**Eef1d Elongation factor 1-delta, Cricetulus griseus**

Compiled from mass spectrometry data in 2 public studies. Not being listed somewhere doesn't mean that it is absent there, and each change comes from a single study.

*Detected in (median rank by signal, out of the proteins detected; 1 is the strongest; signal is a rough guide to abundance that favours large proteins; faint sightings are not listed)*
• CHO cells [#150 of 1100 (1 study)]

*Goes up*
• day 7 vs day 3 of fed-batch cultivation — CHO-K1 cells from 2 L bioreactor fed-batch cultivations — 1.7× (n=3)

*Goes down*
• concentrated feed (hyperosmolality) vs control medium addition, day 8 — CHO DP-12 cells in fed-batch suspension culture, day 8 — 2.1× (n=4)